Title: Arabidopsis thaliana At1g32160 (At1g32160/F3C3_6)

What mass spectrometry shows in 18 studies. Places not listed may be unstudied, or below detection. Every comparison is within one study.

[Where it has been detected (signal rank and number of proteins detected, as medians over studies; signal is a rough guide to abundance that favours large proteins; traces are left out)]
- shoot	rank 1500 of 4800 (2 studies, 1300 to 1600)
- seedling	rank 1600 of 5200 (8 studies, middle half 1300 to 2300)
- leaf	rank 1500 of 2800 (3 studies, 1300 to 2600)
- whole plant	rank 2000 of 4900 (3 studies, 1900 to 3400)
- leaf epidermis (Arabidopsis thaliana with Fusarium graminearum)	rank 2400 of 3600 (1 study)

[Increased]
- Arabidopsis thaliana plants | carbon starvation vs control with carbon, in atg5 knockout | 1.8-fold (n=4)

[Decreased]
- seedlings of Arabidopsis thaliana Col-0 | gun1-101 clpc1 double mutant (20 days) vs wild type (11 days) | 2.8-fold (n=3)
- whole seedlings of Arabidopsis thaliana Col-0 grown 3 days in the dark | 24 h white light vs 0 h (etiolated) | 1.7-fold (n=3)
- whole seedlings of Arabidopsis thaliana Col-0 grown 3 days in the dark | 48 h white light vs 0 h (etiolated) | 2.9-fold (n=3)
- whole seedlings of Arabidopsis thaliana Col-0 grown 3 days in the dark | 72 h white light vs 0 h (etiolated) | 2.7-fold (n=3)
- whole seedlings of Arabidopsis thaliana Col-0 grown 3 days in the dark | 96 h white light vs 0 h (etiolated) | 2.9-fold (n=3)
- whole Arabidopsis thaliana plants | var1-1 mutant vs wild type, under cold stress at 12 °C | 2.5-fold (n=3)
- Arabidopsis thaliana plants | nitrogen starvation vs control with nitrogen, in atg7 knockout | 2.6-fold (n=4)
- Arabidopsis thaliana plants | nitrogen starvation vs control with nitrogen, in atg8 nine-gene mutant | 2.7-fold (n=4)

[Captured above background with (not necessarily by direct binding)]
- streptavidin pull-downs of biotinylated proteins from leaves of Arabidopsis thaliana plants | Tic22-TurboID vs no TurboID, Col-0, high light | quantified only in Tic22-TID Col-0 HL (n=3)